Title: Rattus norvegicus Asgr1 Asialoglycoprotein receptor 1

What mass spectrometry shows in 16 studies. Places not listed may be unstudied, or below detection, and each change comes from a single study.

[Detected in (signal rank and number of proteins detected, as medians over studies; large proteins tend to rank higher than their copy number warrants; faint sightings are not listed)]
  liver	#590 of 3300 (12 studies, middle half 530 to 660)
  primary hepatocytes	#530 of 2200 (1 study)
  testis	#1500 of 2800 (1 study)
  bone marrow mesenchymal stromal cells	#4700 of 7300 (1 study)

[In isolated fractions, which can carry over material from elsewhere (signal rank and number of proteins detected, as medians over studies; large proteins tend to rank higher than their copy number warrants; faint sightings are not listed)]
  liver, microsomes	#180 of 5400 (1 study)

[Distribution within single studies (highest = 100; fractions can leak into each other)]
  liver 100

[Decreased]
  liver of male Sprague-Dawley rats; pork protein diet vs casein diet: 1.6× (n=10)

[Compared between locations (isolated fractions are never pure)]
  Rattus norvegicus; brain vs liver: quantified only in liver (n=3)
  Rattus norvegicus; kidney vs liver: quantified only in liver (n=3)
  Rattus norvegicus; liver vs brain: quantified only in liver (n=8, technical repeats)
  Rattus norvegicus; testis vs liver, both fresh frozen: 6.8× lower (n=4)
  Rattus norvegicus; testis vs liver: quantified only in liver (n=3)